## Proteins of wild-type Saccharomyces cerevisiae whole cells (rows 1–236 of 2836)

Whole-cell lysates of wild-type baker's yeast served as the reference strain in a screen of deletion mutants lacking individual RNA-binding proteins. Proteins were separated briefly on a gel, digested with LysC and quantified label-free.

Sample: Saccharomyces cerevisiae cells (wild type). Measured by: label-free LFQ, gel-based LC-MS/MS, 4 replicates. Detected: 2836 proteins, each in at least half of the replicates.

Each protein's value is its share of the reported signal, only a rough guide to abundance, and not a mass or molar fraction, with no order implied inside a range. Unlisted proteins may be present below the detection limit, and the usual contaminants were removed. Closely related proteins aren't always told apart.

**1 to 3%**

| symbol | accession | name |
| --- | --- | --- |
| ADH1 | P00330 | Alcohol dehydrogenase 1 |
| CDC19 | P00549 | Pyruvate kinase 1 |
| EFT1 | P32324 | Elongation factor 2 |
| ENO2 | P00925 | Enolase 2 |
| FBA1 | P14540 | Fructose-bisphosphate aldolase |
| GPM1 | P00950 | Phosphoglycerate mutase 1 |
| HSC82 | P15108 | ATP-dependent molecular chaperone HSC82 |
| PDC1 | P06169 | Pyruvate decarboxylase isozyme 1 |
| PGK1 | P00560 | Phosphoglycerate kinase |
| SSA2 | P10592 | Heat shock protein SSA2 |
| SSB2 | P40150 | Ribosome-associated molecular chaperone SSB2 |
| TDH3 | P00359 | Glyceraldehyde-3-phosphate dehydrogenase 3 |
| TEF1 | P02994 | Elongation factor 1-alpha |

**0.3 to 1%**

| id | accession | protein |
| --- | --- | --- |
| ADE17 | P38009 | Bifunctional purine biosynthesis protein ADE17 |
| ADE6 | P38972 | Phosphoribosylformylglycinamidine synthase |
| ALD6 | P54115 | Magnesium-activated aldehyde dehydrogenase, cytosolic |
| ASC1 | P38011 | Small ribosomal subunit protein RACK1 |
| ENO1 | P00924 | Enolase 1 |
| FAS1 | P07149 | Fatty acid synthase subunit beta |
| FAS2 | P19097 | Fatty acid synthase subunit alpha |
| GPP1 | P41277 | Glycerol-1-phosphate phosphohydrolase 1 |
| HSP60 | P19882 | Heat shock protein 60, mitochondrial |
| HXK2 | P04807 | Hexokinase-2 |
| ILV5 | P06168 | Ketol-acid reductoisomerase, mitochondrial |
| MET6 | P05694 | 5-methyltetrahydropteroyltriglutamate--homocysteine methyltransferase |
| PAB1 | P04147 | Polyadenylate-binding protein, cytoplasmic and nuclear |
| PFK1 | P16861 | ATP-dependent 6-phosphofructokinase subunit alpha |
| PGI1 | P12709 | Glucose-6-phosphate isomerase |
| PSA1 | P41940 | Mannose-1-phosphate guanyltransferase |
| RPL10 | P41805 | Large ribosomal subunit protein uL16 |
| RPL11A/RPL11B | P0C0W9 | Large ribosomal subunit protein uL5A |
| RPL13B | P40212 | Large ribosomal subunit protein eL13B |
| RPL15A | P05748 | Large ribosomal subunit protein eL15A |
| RPL16B | P26785 | Large ribosomal subunit protein uL13B |
| RPL17A | P05740 | Large ribosomal subunit protein uL22A |
| RPL21A | Q02753 | Large ribosomal subunit protein eL21A |
| RPL25 | P04456 | Large ribosomal subunit protein uL23 |
| RPL26B | P53221 | Large ribosomal subunit protein uL24B |
| RPL27A/RPL27B | P0C2H6 | Large ribosomal subunit protein eL27A |
| RPL28 | P02406 | Large ribosomal subunit protein uL15 |
| RPL3 | P14126 | Large ribosomal subunit protein uL3 |
| RPL32 | P38061 | Large ribosomal subunit protein eL32 |
| RPL33B | P41056 | Large ribosomal subunit protein eL33B |
| RPL4A | P10664 | Large ribosomal subunit protein uL4A |
| RPL7A | P05737 | Large ribosomal subunit protein uL30A |
| RPL8B | P29453 | Large ribosomal subunit protein eL8B |
| RPL9B | P51401 | Large ribosomal subunit protein uL6B |
| RPP0 | P05317 | Large ribosomal subunit protein uL10 |
| RPS12 | P48589 | Small ribosomal subunit protein eS12 |
| RPS17A/RPS17B | P02407 | Small ribosomal subunit protein eS17A |
| RPS19A | P07280 | Small ribosomal subunit protein eS19A |
| RPS1A | P33442 | Small ribosomal subunit protein eS1A |
| RPS2 | P25443 | Small ribosomal subunit protein uS5 |
| RPS20 | P38701 | Small ribosomal subunit protein uS10 |
| RPS7A | P26786 | Small ribosomal subunit protein eS7A |
| RPS7B | P48164 | Small ribosomal subunit protein eS7B |
| RPS9B | P05755 | Small ribosomal subunit protein uS4B |
| SAH1 | P39954 | Adenosylhomocysteinase |
| SHM2 | P37291 | Serine hydroxymethyltransferase, cytosolic |
| SSC1 | P0CS90 | Import motor subunit, mitochondrial |
| SSE1 | P32589 | Heat shock protein homolog SSE1 |
| TKL1 | P23254 | Transketolase 1 |
| TPI1 | P00942 | Triosephosphate isomerase |
| TY1B-JR2 | P47100 | Transposon Ty1-JR2 Gag-Pol polyprotein |
| URA2 | P07259 | Multifunctional protein URA2 |
| VMA1 | P17255 | V-type proton ATPase catalytic subunit A |
| YBR084C-A | YBR084C-A | RPL19A SGDID:S000002156, Chr II from 414753-414186,415261-415260, Genome Release 64-2-1, reverse complement, Verified ORF, Ribosomal 60S subunit protein L19A |
| YBR181C | YBR181C | RP9 |
| YDR025W | YDR025W | RPS11A SGDID:S000002432, Chr IV from 491515-491559,491899-492324, Genome Release 64-2-1, Verified ORF, Protein component of the small (40S) ribosomal subunit |
| YDR418W | YDR418W | RPL12A SGDID:S000000780, Chr V from 53218-52721, Genome Release 64-2-1, reverse complement, Verified ORF, Ribosomal 60S subunit protein L12A |
| YEF3 | P16521 | Elongation factor 3A |
| YFR031C-A | YFR031C-A | RPL2B SGDID:S000001280, Chr IX from 316768-316771,317172-317932, Genome Release 64-2-1, Verified ORF, Ribosomal 60S subunit protein L2B |
| YGL135W | YGL135W | RPL1A SGDID:S000006141, Chr XVI from 135790-136443, Genome Release 64-2-1, Verified ORF, Ribosomal 60S subunit protein L1A |
| YHR203C | YHR203C | RP5 |
| YIL069C | YIL069C |  |
| YML026C | YML026C |  |

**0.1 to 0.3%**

| gene name | protein id | protein name |
| --- | --- | --- |
| AAT2 | P23542 | Aspartate aminotransferase, cytoplasmic |
| ABF2 | Q02486 | ARS-binding factor 2, mitochondrial |
| ACC1 | Q00955 | Acetyl-CoA carboxylase |
| ACO1 | P19414 | Aconitate hydratase, mitochondrial |
| ACT1 | P60010 | Actin |
| ADE1 | P27616 | Phosphoribosylaminoimidazole-succinocarboxamide synthase |
| ADE12 | P80210 | Adenylosuccinate synthetase |
| ADE13 | Q05911 | Adenylosuccinate lyase |
| ADE3 | P07245 | C-1-tetrahydrofolate synthase, cytoplasmic |
| ADK1 | P07170 | Adenylate kinase |
| AHP1 | P38013 | Peroxiredoxin AHP1 |
| ALA1 | P40825 | Alanine--tRNA ligase, mitochondrial |
| APE2 | P32454 | Aminopeptidase 2, mitochondrial |
| ARB1 | P40024 | ABC transporter ATP-binding protein ARB1 |
| ARC1 | P46672 | tRNA-aminoacylation cofactor ARC1 |
| ARO1 | P08566 | Pentafunctional AROM polypeptide |
| ARO4 | P32449 | Phospho-2-dehydro-3-deoxyheptonate aldolase, tyrosine-inhibited |
| ARO8 | P53090 | Aromatic/aminoadipate aminotransferase 1 |
| ASN1 | P49089 | Asparagine synthetase [glutamine-hydrolyzing] 1 |
| ASN2 | P49090 | Asparagine synthetase [glutamine-hydrolyzing] 2 |
| ATP1 | P07251 | ATP synthase subunit alpha, mitochondrial |
| BAT1 | P38891 | Branched-chain-amino-acid aminotransferase, mitochondrial |
| BFR1 | P38934 | Nuclear segregation protein BFR1 |
| BMH1 | P29311 | Protein BMH1 |
| CDC48 | P25694 | Cell division control protein 48 |
| CDC60 | P26637 | Leucine--tRNA ligase, cytoplasmic |
| CHC1 | P22137 | Clathrin heavy chain |
| COF1 | Q03048 | Cofilin |
| CPR1 | P14832 | Peptidyl-prolyl cis-trans isomerase |
| CYS3 | P31373 | Cystathionine gamma-lyase |
| CYS4 | P32582 | Cystathionine beta-synthase |
| DED1 | P06634 | ATP-dependent RNA helicase DED1 |
| DED81 | P38707 | Asparagine--tRNA ligase, cytoplasmic |
| DPS1 | P04802 | Aspartate--tRNA ligase, cytoplasmic |
| EFB1 | P32471 | Elongation factor 1-beta |
| ERG10 | P41338 | Acetyl-CoA acetyltransferase |
| ERG13 | P54839 | Hydroxymethylglutaryl-CoA synthase |
| ERG20 | P08524 | Farnesyl pyrophosphate synthase |
| FRS1 | P15624 | Phenylalanine--tRNA ligase beta subunit |
| FRS2 | P15625 | Phenylalanine--tRNA ligase alpha subunit |
| GCN1 | P33892 | eIF-2-alpha kinase activator GCN1 |
| GDH1 | P07262 | NADP-specific glutamate dehydrogenase 1 |
| GLN4 | P13188 | Glutamine--tRNA ligase |
| GND1 | P38720 | 6-phosphogluconate dehydrogenase, decarboxylating 1 |
| GRS1 | P38088 | Glycine--tRNA ligase 1, mitochondrial |
| GSP1 | P32835 | GTP-binding nuclear protein GSP1/CNR1 |
| GUA1 | P38625 | GMP synthase [glutamine-hydrolyzing] |
| GUS1 | P46655 | Glutamate--tRNA ligase, cytoplasmic |
| HIS4 | P00815 | Histidine biosynthesis trifunctional protein |
| HOM2 | P13663 | Aspartate-semialdehyde dehydrogenase |
| HOM6 | P31116 | Homoserine dehydrogenase |
| HSP104 | P31539 | Heat shock protein 104 |
| HTB1/HTB2 | P02293 | Histone H2B.1 |
| HXK1 | P04806 | Hexokinase-1 |
| HYP2 | P23301 | Eukaryotic translation initiation factor 5A-1 |
| ILS1 | P09436 | Isoleucine--tRNA ligase, cytoplasmic |
| ILV3 | P39522 | Dihydroxy-acid dehydratase, mitochondrial |
| IPP1 | P00817 | Inorganic pyrophosphatase |
| KAP123 | P40069 | Importin subunit beta-4 |
| KAR2 | P16474 | Endoplasmic reticulum chaperone BiP |
| KRS1 | P15180 | Lysine--tRNA ligase, cytoplasmic |
| LAT1 | P12695 | Dihydrolipoyllysine-residue acetyltransferase component of pyruvate dehydrogenase complex, mitochondrial |
| LEU1 | P07264 | 3-isopropylmalate dehydratase |
| MBF1 | O14467 | Multiprotein-bridging factor 1 |
| MES1 | P00958 | Methionine--tRNA ligase, cytoplasmic |
| MMF1 | P40185 | Protein MMF1, mitochondrial |
| OLA1 | P38219 | Obg-like ATPase 1 |
| OYE2 | Q03558 | NADPH dehydrogenase 2 |
| PFK2 | P16862 | ATP-dependent 6-phosphofructokinase subunit beta |
| PMA1/PMA2 | P05030 | Plasma membrane ATPase 1 |
| PMI40 | P29952 | Mannose-6-phosphate isomerase |
| POR1 | P04840 | Non-selective voltage-gated ion channel 1 |
| RPG1 | P38249 | Eukaryotic translation initiation factor 3 subunit A |
| RPL14A | P36105 | Large ribosomal subunit protein eL14A |
| RPL16A | P26784 | Large ribosomal subunit protein uL13A |
| RPL20B/RPL20A | P0CX24 | Large ribosomal subunit protein eL20B |
| RPL22A | P05749 | Large ribosomal subunit protein eL22A |
| RPL24B | P24000 | Large ribosomal subunit protein eL24B |
| RPL31A | P0C2H8 | Large ribosomal subunit protein eL31A |
| RPL34B | P40525 | Large ribosomal subunit protein eL34B |
| RPL36B | O14455 | Large ribosomal subunit protein eL36B |
| RPL38 | P49167 | Large ribosomal subunit protein eL38 |
| RPL5 | P26321 | Large ribosomal subunit protein uL18 |
| RPL6B | P05739 | Large ribosomal subunit protein eL6B |
| RPL8A | P17076 | Large ribosomal subunit protein eL8A |
| RPS0A | P32905 | Small ribosomal subunit protein uS2A |
| RPS13 | P05756 | Small ribosomal subunit protein uS15 |
| RPS14A | P06367 | Small ribosomal subunit protein uS11A |
| RPS15 | Q01855 | Small ribosomal subunit protein uS19 |
| RPS1B | P23248 | Small ribosomal subunit protein eS1B |
| RPS21A/RPS21B | P0C0V8 | Small ribosomal subunit protein eS21A |
| RPS22B/RPS22A | Q3E7Y3 | Small ribosomal subunit protein uS8B |
| RPS25A | Q3E792 | Small ribosomal subunit protein eS25A |
| RPS26A | P39938 | Small ribosomal subunit protein eS26A |
| RPS27A/RPS27B | P35997 | Small ribosomal subunit protein eS27A |
| RPS28A/RPS28B | Q3E7X9 | Small ribosomal subunit protein eS28A |
| RPS29A | P41057 | Small ribosomal subunit protein uS14A |
| RPS3 | P05750 | Small ribosomal subunit protein uS3 |
| RPS31 | P05759 | Ubiquitin-ribosomal protein eS31 fusion protein |
| RPS5 | P26783 | Small ribosomal subunit protein uS7 |
| SAM1 | P10659 | S-adenosylmethionine synthase 1 |
| SCP160 | P06105 | Protein SCP160 |
| SES1 | P07284 | Serine--tRNA ligase, cytoplasmic |
| SOD1 | P00445 | Superoxide dismutase [Cu-Zn] |
| SSA1 | P10591 | Heat shock protein SSA1 |
| SSZ1 | P38788 | Ribosome-associated complex subunit SSZ1 |
| STI1 | P15705 | Heat shock protein STI1 |
| STM1 | P39015 | Suppressor protein STM1 |
| SUB2 | Q07478 | ATP-dependent RNA helicase SUB2 |
| TAL1 | P15019 | Transaldolase |
| TDH1 | P00360 | Glyceraldehyde-3-phosphate dehydrogenase 1 |
| TEF4 | P36008 | Elongation factor 1-gamma 2 |
| THR4 | P16120 | Threonine synthase |
| THS1 | P04801 | Threonine--tRNA ligase, cytoplasmic |
| TIF1 | P10081 | ATP-dependent RNA helicase eIF4A |
| TMA19 | P35691 | Translationally-controlled tumor protein homolog |
| TRP5 | P00931 | Tryptophan synthase |
| TRR1 | P29509 | Thioredoxin reductase 1 |
| TSA1 | P34760 | Peroxiredoxin TSA1 |
| TYS1 | P36421 | Tyrosine--tRNA ligase, cytoplasmic |
| UBA1 | P22515 | Ubiquitin-activating enzyme E1 1 |
| UGP1 | P32861 | UTP--glucose-1-phosphate uridylyltransferase |
| URA1 | P28272 | Dihydroorotate dehydrogenase (fumarate) |
| VAS1 | P07806 | Valine--tRNA ligase, mitochondrial |
| VMA2 | P16140 | V-type proton ATPase subunit B |
| VTC4 | P47075 | Vacuolar transporter chaperone complex subunit 4 |
| WTM1 | Q12363 | Transcriptional modulator WTM1 |
| YBL072C | YBL072C | RPS8B SGDID:S000000904, Chr V from 363100-363702, Genome Release 64-2-1, Verified ORF, Protein component of the small (40S) ribosomal subunit |
| YBL087C | YBL087C | RPL23B SGDID:S000000919, Chr V from 396769-396810,397282-397653, Genome Release 64-2-1, Verified ORF, Ribosomal 60S subunit protein L23B |
| YDL191W | YDL191W | RPL35A SGDID:S000002350, Chr IV from 117664-117666,118158-118517, Genome Release 64-2-1, Verified ORF, Ribosomal 60S subunit protein L35A |
| YDR341C | Q05506 | Arginine--tRNA ligase, cytoplasmic |
| YHB1 | P39676 | Flavohemoprotein |
| YHR020W | P38708 | Putative proline--tRNA ligase YHR020W |
| YMR143W | YMR143W | RPS16A SGDID:S000004751, Chr XIII from 551928-551951,552496-552903, Genome Release 64-2-1, Verified ORF, Protein component of the small (40S) ribosomal subunit |
| YMR226C | Q05016 | NADP-dependent 3-hydroxy acid dehydrogenase |
| YNL162W | YNL162W | RPL42A SGDID:S000005106, Chr XIV from 331322-331325,331838-332154, Genome Release 64-2-1, Verified ORF, Ribosomal 60S subunit protein L42A |
| YOL120C | YOL120C | RPL18A SGDID:S000005480, Chr XV from 93843-93395,94402-94291, Genome Release 64-2-1, reverse complement, Verified ORF, Ribosomal 60S subunit protein L18A |
| YPR132W | YPR132W |  |
| ZUO1 | P32527 | Zuotin |

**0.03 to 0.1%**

| gene name | accession | description |
| --- | --- | --- |
| ADE57 | P07244 | Bifunctional purine biosynthetic protein ADE5,7 |
| ADO1 | P47143 | Adenosine kinase |
| ATP2 | P00830 | ATP synthase subunit beta, mitochondrial |
| CAR2 | P07991 | Ornithine aminotransferase |
| CLU1 | Q03690 | Clustered mitochondria protein 1 |
| DUG1 | P43616 | Cys-Gly metallodipeptidase DUG1 |
| ERG6 | P25087 | Sterol 24-C-methyltransferase ERG6 |
| GLT1 | Q12680 | Glutamate synthase [NADH] |
| IMD3 | P50095 | Inosine-5'-monophosphate dehydrogenase 3 |
| NOP1 | P15646 | rRNA 2'-O-methyltransferase fibrillarin |
| PYC2 | P32327 | Pyruvate carboxylase 2 |
| PYP1 | P53981 | Polyol phosphate phosphatase PYP1 |
| RNR4 | P49723 | Ribonucleoside-diphosphate reductase small chain 2 |
| RPA190 | P10964 | DNA-directed RNA polymerase I subunit RPA190 |
| RPL30 | P14120 | Large ribosomal subunit protein eL30 |
| SGT2 | Q12118 | Small glutamine-rich tetratricopeptide repeat-containing protein 2 |
| SHM1 | P37292 | Serine hydroxymethyltransferase, mitochondrial |
| URA7 | P28274 | CTP synthase 1 |
| VMA4 | P22203 | V-type proton ATPase subunit E |
| VPS1 | P21576 | Vacuolar protein sorting-associated protein 1 |
| VTC3 | Q02725 | Vacuolar transporter chaperone 3 complex subunit 3 |

Glycolytic and fermentative enzymes lead the list, with enolase 2, pyruvate decarboxylase 1, glyceraldehyde-3-phosphate dehydrogenase 3 and phosphoglycerate kinase at the top. This fits yeast growing on glucose. Translation elongation factors, cytosolic ribosomal proteins and Hsp70/Hsp90 chaperones follow closely.